Title: Gallus gallus XP_040513169.1 proteolipid protein 2

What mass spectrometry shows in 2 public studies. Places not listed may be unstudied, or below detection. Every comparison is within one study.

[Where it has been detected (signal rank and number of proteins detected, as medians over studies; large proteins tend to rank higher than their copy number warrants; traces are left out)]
- DF-1 cells (Gallus gallus with Infectious bursal disease virus): no. 890 of 2900 (1 study)
- upper beak epithelium: no. 740 of 1500 (1 study)
- DF-1 cells: no. 1200 of 2800 (1 study)